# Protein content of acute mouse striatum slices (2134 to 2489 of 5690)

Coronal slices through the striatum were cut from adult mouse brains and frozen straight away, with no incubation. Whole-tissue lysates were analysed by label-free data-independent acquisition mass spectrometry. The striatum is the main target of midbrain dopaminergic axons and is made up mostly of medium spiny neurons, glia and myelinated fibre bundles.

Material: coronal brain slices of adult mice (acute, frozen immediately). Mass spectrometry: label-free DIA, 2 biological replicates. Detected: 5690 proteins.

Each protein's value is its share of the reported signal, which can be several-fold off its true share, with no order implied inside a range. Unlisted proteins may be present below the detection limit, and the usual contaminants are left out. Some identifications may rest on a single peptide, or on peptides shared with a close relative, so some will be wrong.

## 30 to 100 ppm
gene_name,description
Acot11,Acyl-coenzyme A thioesterase 11
Acp2,Lysosomal acid phosphatase
Actbl2,Beta-actin-like protein 2
Acy1,Aminoacylase-1
Adam11,Disintegrin and metalloproteinase domain-containing protein 11
Adprs,ADP-ribosylhydrolase ARH3
Adsl,Adenylosuccinate lyase
Adss1,Adenylosuccinate synthetase isozyme 1
Agfg2,Arf-GAP domain and FG repeat-containing protein 2
Agpat3,1-acyl-sn-glycerol-3-phosphate acyltransferase gamma
Ajm1,Apical junction component 1 homolog
Amacr,Alpha-methylacyl-CoA racemase
Anxa3,Annexin A3
Ap1s1,AP-1 complex subunit sigma-1A
Apbb1,Amyloid beta precursor protein binding family B member 1
Apeh,Acylamino-acid-releasing enzyme
Api5,Apoptosis inhibitor 5
Arcn1,Coatomer subunit delta
Arfip2,Arfaptin-2
Arhgdib,Rho GDP-dissociation inhibitor 2
Arl6ip1,ADP-ribosylation factor-like protein 6-interacting protein 1
Armc6,Armadillo repeat-containing protein 6
Arpin,Arpin
Arsb,Arylsulfatase B
Asns,Asparagine synthetase [glutamine-hydrolyzing]
Atg3,Ubiquitin-like-conjugating enzyme ATG3
Atxn2l,Ataxin-2-like protein
Bcap31,B-cell receptor-associated protein 31
Bcas3,BCAS3 microtubule associated cell migration factor
Bcs1l,Mitochondrial chaperone BCS1
Bles03,UPF0696 protein C11orf68 homolog
Blvrb,Flavin reductase (NADPH)
Brsk2,Serine/threonine-protein kinase BRSK2
Btbd17,BTB/POZ domain-containing protein 17
Bzw1,eIF5-mimic protein 2
Cadps2,Calcium-dependent secretion activator 2
Cat,Catalase
Cavin1,Caveolae-associated protein 1
Cbarp,Voltage-dependent calcium channel beta subunit-associated regulatory protein
Cbx5,Chromobox protein homolog 5
Ccar2,Cell cycle and apoptosis regulator protein 2
Ccdc13,Coiled-coil domain-containing protein 13
Ccdc177,Coiled-coil domain-containing protein 177
Cd99,CD99 antigen
Cdc42bpb,Serine/threonine-protein kinase MRCK beta
Cdc42ep4,Cdc42 effector protein 4
Cdipt,CDP-diacylglycerol--inositol 3-phosphatidyltransferase
Celf1,CUGBP Elav-like family member 1
Cep170,Centrosomal protein of 170 kDa
Cep170b,Centrosomal protein of 170 kDa protein B
Cetn2,Centrin-2
Chmp1a,Charged multivesicular body protein 1a
Chmp3,Charged multivesicular body protein 3
Chp1,Calcineurin B homologous protein 1
Chrm1,Muscarinic acetylcholine receptor M1
Cit,Citron Rho-interacting kinase
Clip1,CAP-Gly domain-containing linker protein 1
Cmtm4,CKLF-like MARVEL transmembrane domain-containing protein 4
Cnn3,Calponin-3
Cntfr,Ciliary neurotrophic factor receptor subunit alpha
Coa6,Cytochrome c oxidase assembly factor 6 homolog
Coa7,Cytochrome c oxidase assembly factor 7
Copb2,Coatomer subunit beta'
Copz1,Coatomer subunit zeta-1
Coq6,"Ubiquinone biosynthesis monooxygenase COQ6, mitochondrial"
Coro2a,Coronin-2A
Csnk2a2,Casein kinase II subunit alpha'
Cul1,Cullin homolog 1
Cyth3,Cytohesin-3
Czib,CXXC motif containing zinc binding protein
Dap3,Small ribosomal subunit protein mS29
Dazap1,DAZ-associated protein 1
Dbndd2,Dysbindin domain-containing protein 2
Dclk2,Serine/threonine-protein kinase DCLK2
Dcps,m7GpppX diphosphatase
Dctn5,Dynactin subunit 5
Dgkz,Diacylglycerol kinase zeta
Dlgap4,Disks large-associated protein 4
Dmac2l,"ATP synthase subunit s, mitochondrial"
Dnajb11,DnaJ homolog subfamily B member 11
Dnajb4,DnaJ homolog subfamily B member 4
Dpm1,Dolichol-phosphate mannosyltransferase subunit 1
Dpm3,Dolichol-phosphate mannosyltransferase subunit 3
Ech1,"Delta(3,5)-Delta(2,4)-dienoyl-CoA isomerase, mitochondrial"
Echdc1,Ethylmalonyl-CoA decarboxylase
Efnb3,Ephrin-B3
Eif1a,Eukaryotic translation initiation factor 1A
Eif3a,Eukaryotic translation initiation factor 3 subunit A
Eif3b,Eukaryotic translation initiation factor 3 subunit B
Eif3c,Eukaryotic translation initiation factor 3 subunit C
Eif3d,Eukaryotic translation initiation factor 3 subunit D
Eif3h,Eukaryotic translation initiation factor 3 subunit H
Eif3k,Eukaryotic translation initiation factor 3 subunit K
Eif3l,Eukaryotic translation initiation factor 3 subunit L
Eif4a3,Eukaryotic initiation factor 4A-III
Eif4g1,Eukaryotic translation initiation factor 4 gamma 1
Eipr1,EARP and GARP complex-interacting protein 1
Elfn2,Protein phosphatase 1 regulatory subunit 29
Elmod1,ELMO domain-containing protein 1
Eml2,Echinoderm microtubule-associated protein-like 2
Ephx1,Epoxide hydrolase 1
Exoc1,Exocyst complex component 1
Exoc2,Exocyst complex component 2
Exoc5,Exocyst complex component 5
FAM120A,Constitutive coactivator of PPAR-gamma-like protein 1
Fam131b,Protein FAM131B
Fam171a2,Protein FAM171A2
Fam98b,Protein FAM98B
Farsa,Phenylalanine--tRNA ligase alpha subunit
Fdx2,"Ferredoxin-2, mitochondrial"
Fermt2,Fermitin family homolog 2
Fhl1,Four and a half LIM domains protein 1
Flad1,FAD synthase
Fn3k,Fructosamine-3-kinase
Fn3krp,Ketosamine-3-kinase
Fry,Protein furry homolog
Fyn,Tyrosine-protein kinase Fyn
Gaa,Lysosomal alpha-glucosidase
Gabarapl1,Gamma-aminobutyric acid receptor-associated protein-like 1
Gabbr1,Gamma-aminobutyric acid type B receptor subunit 1
Gamt,Guanidinoacetate N-methyltransferase
Gclm,Glutamate--cysteine ligase regulatory subunit
Gfer,FAD-linked sulfhydryl oxidase ALR
Gfm1,"Elongation factor G, mitochondrial"
Ghdc,GH3 domain-containing protein
Gmds,"GDP-mannose 4,6 dehydratase"
Gpr37,Prosaposin receptor GPR37
Gpsm1,G-protein-signaling modulator 1
Grcc10,Protein C10
Grin2b,"Glutamate receptor ionotropic, NMDA 2B"
Gstk1,Glutathione S-transferase kappa 1
Hap1,Huntingtin-associated protein 1
Hapln4,Hyaluronan and proteoglycan link protein 4
Hdac2,Histone deacetylase 2
Hint3,Adenosine 5'-monophosphoramidase HINT3
Hip1r,Huntingtin-interacting protein 1-related protein
Hmgb3,High mobility group protein B3
Hmgn2,Non-histone chromosomal protein HMG-17
Hnmt,Histamine N-methyltransferase
Hnrnpf,Heterogeneous nuclear ribonucleoprotein F
Hnrnpll,Heterogeneous nuclear ribonucleoprotein L-like
Hsd17b12,Very-long-chain 3-oxoacyl-CoA reductase
Htra2,"Serine protease HTRA2, mitochondrial"
Htt,Huntingtin
Iah1,Isoamyl acetate-hydrolyzing esterase 1 homolog
Iars1,"Isoleucine--tRNA ligase, cytoplasmic"
Idi1,Isopentenyl-diphosphate Delta-isomerase 1
Impdh2,Inosine-5'-monophosphate dehydrogenase 2
Ipo9,Importin-9
Isoc1,Isochorismatase domain-containing protein 1
Itgb1,Integrin beta-1
Jakmip1,Janus kinase and microtubule-interacting protein 1
Jup,Junction plakoglobin
Katnal1,Katanin p60 ATPase-containing subunit A-like 1
Kcna2,Potassium voltage-gated channel subfamily A member 2
Kcnip4,Kv channel-interacting protein 4
Klhl11,Kelch-like protein 11
Kpna1,Importin subunit alpha-5
Kpna6,Importin subunit alpha-7
L2hgdh,"L-2-hydroxyglutarate dehydrogenase, mitochondrial"
Lamc1,Laminin subunit gamma-1
Lamtor5,Ragulator complex protein LAMTOR5
Larp1,La-related protein 1
Lars1,"Leucine--tRNA ligase, cytoplasmic"
Lgi3,Leucine-rich repeat LGI family member 3
Lrrc47,Leucine-rich repeat-containing protein 47
Lsm4,U6 snRNA-associated Sm-like protein LSm4
Lsm6,U6 snRNA-associated Sm-like protein LSm6
Map2k6,Dual specificity mitogen-activated protein kinase kinase 6
Map7,Ensconsin
Map7d2,MAP7 domain-containing protein 2
Mb21d2,Nucleotidyltransferase MB21D2
Metap2,Methionine aminopeptidase 2
Mical3,[F-actin]-monooxygenase MICAL3
Micu1,"Calcium uptake protein 1, mitochondrial"
Mrpl9,Large ribosomal subunit protein bL9m
Mrrf,"Ribosome-recycling factor, mitochondrial"
Mrtfb,Myocardin-related transcription factor B
Mtfp1,Mitochondrial fission process protein 1
Mtmr9,Myotubularin-related protein 9
Mtor,Serine/threonine-protein kinase mTOR
Myo6,Unconventional myosin-VI
Nans,N-acetylneuraminate-9-phosphate synthase
Nectin1,Nectin-1
Nid1,Nidogen-1
Nisch,Nischarin
Nmt1,Glycylpeptide N-tetradecanoyltransferase 1
Nop56,Nucleolar protein 56
Nova1,RNA-binding protein Nova-1
Npy,Pro-neuropeptide Y
Nt5e,5'-nucleotidase
Ntrk2,BDNF/NT-3 growth factors receptor
Nucb1,Nucleobindin-1
Nudt2,Bis(5'-nucleosyl)-tetraphosphatase [asymmetrical]
Osbpl1a,Oxysterol-binding protein-related protein 1
Oxsr1,Serine/threonine-protein kinase OSR1
Pde4a,"3',5'-cyclic-AMP phosphodiesterase 4A"
Pdp1,"[Pyruvate dehydrogenase [acetyl-transferring]]-phosphatase 1, mitochondrial"
Pdpr,"Pyruvate dehydrogenase phosphatase regulatory subunit, mitochondrial"
Pdzd8,PDZ domain-containing protein 8
Pex5l,PEX5-related protein
Pgbd5,PiggyBac transposable element-derived protein 5
Pianp,PILR alpha-associated neural protein
Pkia,cAMP-dependent protein kinase inhibitor alpha
Plaa,Phospholipase A-2-activating protein
Plch2,"1-phosphatidylinositol 4,5-bisphosphate phosphodiesterase eta-2"
Plcxd3,PI-PLC X domain-containing protein 3
Plgrkt,Plasminogen receptor (KT)
Plppr1,Phospholipid phosphatase-related protein type 1
Plxna1,Plexin-A1
Plxnd1,Plexin-D1
Pmpca,Mitochondrial-processing peptidase subunit alpha
Ppfia2,Liprin-alpha-2
Ppm1b,Protein phosphatase 1B
Ppp1r14a,Protein phosphatase 1 regulatory subunit 14A
Ppp2r5a,Serine/threonine-protein phosphatase 2A 56 kDa regulatory subunit alpha isoform
Ppp3cc,Serine/threonine-protein phosphatase 2B catalytic subunit gamma isoform
Prune1,Exopolyphosphatase PRUNE1
Prxl2b,Prostamide/prostaglandin F synthase
Psph,Phosphoserine phosphatase
Pten,"Phosphatidylinositol 3,4,5-trisphosphate 3-phosphatase and dual-specificity protein phosphatase PTEN"
Ptn,Pleiotrophin
Ptrh2,"Peptidyl-tRNA hydrolase 2, mitochondrial"
Pts,6-pyruvoyl tetrahydrobiopterin synthase
Qki,KH domain-containing RNA-binding protein QKI
Rab12,Ras-related protein Rab-12
Rab15,Ras-related protein Rab-15
Rab27b,Ras-related protein Rab-27B
Rab33b,Ras-related protein Rab-33B
Rab4a,Ras-related protein Rab-4A
Rab8a,Ras-related protein Rab-8A
Rab8b,Ras-related protein Rab-8B
Rab9a,Ras-related protein Rab-9A
Rabep1,Rab GTPase-binding effector protein 1
Rabgap1,Rab GTPase-activating protein 1
Ralb,Ras-related protein Ral-B
Raly,RNA-binding protein Raly
Rangap1,Ran GTPase-activating protein 1
Rbmx,"RNA-binding motif protein, X chromosome"
Rbx1,E3 ubiquitin-protein ligase RBX1
Rcan1,Calcipressin-1
Rcc2,Protein RCC2
Reep1,Receptor expression-enhancing protein 1
Relch,RAB11-binding protein RELCH
Rgs17,Regulator of G-protein signaling 17
Rgs8,Regulator of G-protein signaling 8
Rin1,Ras and Rab interactor 1
Rnf14,E3 ubiquitin-protein ligase RNF14
Rnf214,RING finger protein 214
Rpl35,Large ribosomal subunit protein uL29
Rps24,Small ribosomal subunit protein eS24
Rps6ka2,Ribosomal protein S6 kinase alpha-2
Rps6ka5,Ribosomal protein S6 kinase alpha-5
Rptn,Repetin
Rraga,Ras-related GTP-binding protein A
Rragc,Ras-related GTP-binding protein C
Rras2,Ras-related protein R-Ras2
Rsu1,Ras suppressor protein 1
Rtn4ip1,"NAD(P)H oxidoreductase RTN4IP1, mitochondrial"
Ruvbl2,RuvB-like 2
Rwdd1,RWD domain-containing protein 1
Sae1,SUMO-activating enzyme subunit 1
Sar1a,Small COPII coat GTPase SAR1A
Sarnp,SAP domain-containing ribonucleoprotein
Scamp3,Secretory carrier-associated membrane protein 3
Scn3b,Sodium channel regulatory subunit beta-3
Scyl2,SCY1-like protein 2
Sdcbp,Syntenin-1
Sez6l2,Seizure 6-like protein 2
Sft2d2,Vesicle transport protein SFT2B
Sh3kbp1,SH3 domain-containing kinase-binding protein 1
Shank2,SH3 and multiple ankyrin repeat domains protein 2
Sipa1l1,Signal-induced proliferation-associated 1-like protein 1
Sirt5,"NAD-dependent protein deacylase sirtuin-5, mitochondrial"
Skt,Sickle tail protein
Slc25a46,Mitochondrial outer membrane protein SLC25A46
Slc25a51,Mitochondrial nicotinamide adenine dinucleotide transporter SLC25A51
Slc30a1,Proton-coupled zinc antiporter SLC30A1
Slc30a9,"Proton-coupled zinc antiporter SLC30A9, mitochondrial"
Slc4a10,Sodium-driven chloride bicarbonate exchanger
Slc4a3,Anion exchange protein 3
Smcr8,Guanine nucleotide exchange protein SMCR8
Smdt1,"Essential MCU regulator, mitochondrial"
Smyd5,Protein-lysine N-trimethyltransferase SMYD5
Snrpc,U1 small nuclear ribonucleoprotein C
Snx4,Sorting nexin-4
Snx5,Sorting nexin-5
Sorbs2,Sorbin and SH3 domain-containing protein 2
Sos1,Son of sevenless homolog 1
Spag9,C-Jun-amino-terminal kinase-interacting protein 4
Spon1,Spondin-1
Srgap2,SLIT-ROBO Rho GTPase-activating protein 2
Srrt,Serrate RNA effector molecule homolog
Sspn,Sarcospan
Stim1,Stromal interaction molecule 1
Stmn2,Stathmin-2
Stoml2,"Stomatin-like protein 2, mitochondrial"
Strn3,Striatin-3
Stt3a,Dolichyl-diphosphooligosaccharide--protein glycosyltransferase subunit STT3A
Svop,Synaptic vesicle 2-related protein
Synrg,Synergin gamma
Tac1,Protachykinin-1
Tacc1,Transforming acidic coiled-coil-containing protein 1
Tagln2,Transgelin-2
Taok1,Serine/threonine-protein kinase TAO1
Tars3,"Threonine--tRNA ligase 2, cytoplasmic"
Tatdn1,Deoxyribonuclease TATDN1
Tbc1d17,TBC1 domain family member 17
Tbcc,Tubulin-specific chaperone C
Thrap3,Thyroid hormone receptor-associated protein 3
Thumpd1,THUMP domain-containing protein 1
Timm50,Mitochondrial import inner membrane translocase subunit TIM50
Tjp1,Tight junction protein 1
Tm9sf3,Transmembrane 9 superfamily member 3
Tmed10,Transmembrane emp24 domain-containing protein 10
Tmem11,"Transmembrane protein 11, mitochondrial"
Tmem14c,Transmembrane protein 14C
Tmem263,Transmembrane protein 263
Tmem33,Transmembrane protein 33
Tnpo1,Transportin-1
Tnpo3,Transportin-3
Tom1,Target of Myb1 membrane trafficking protein
Tomm40l,Mitochondrial import receptor subunit TOM40B
Tpp1,Tripeptidyl-peptidase 1
Trappc1,Trafficking protein particle complex subunit 1
Trio,Triple functional domain protein
Trnt1,"CCA tRNA nucleotidyltransferase 1, mitochondrial"
Tsc22d4,TSC22 domain family protein 4
Tsg101,Tumor susceptibility gene 101 protein
Ttyh3,Protein tweety homolog 3
Tubg1,Tubulin gamma-1 chain
Tusc2,Tumor suppressor candidate 2
Txndc12,Thioredoxin domain-containing protein 12
Txndc5,Thioredoxin domain-containing protein 5
Txnrd2,"Thioredoxin reductase 2, mitochondrial"
Uba5,Ubiquitin-like modifier-activating enzyme 5
Ube2z,Ubiquitin-conjugating enzyme E2 Z
Ubl4a,Ubiquitin-like protein 4A
Ubr4,E3 ubiquitin-protein ligase UBR4
Uggt1,UDP-glucose:glycoprotein glucosyltransferase 1
Unc13a,Protein unc-13 homolog A
Urod,Uroporphyrinogen decarboxylase
Usp15,Ubiquitin carboxyl-terminal hydrolase 15
Vamp1,Vesicle-associated membrane protein 1
Vamp7,Vesicle-associated membrane protein 7
Vcpip1,Deubiquitinating protein VCPIP1
Vma21,Vacuolar ATPase assembly integral membrane protein Vma21
Vps28,Vacuolar protein sorting-associated protein 28 homolog
Vps50,Syndetin
Vps53,Vacuolar protein sorting-associated protein 53 homolog
Vti1b,Vesicle transport through interaction with t-SNAREs homolog 1B
Vwa8,von Willebrand factor A domain-containing protein 8
Wipf2,WAS/WASL-interacting protein family member 2
Wnk1,Serine/threonine-protein kinase WNK1
Xpo7,Exportin-7
Zyx,Zyxin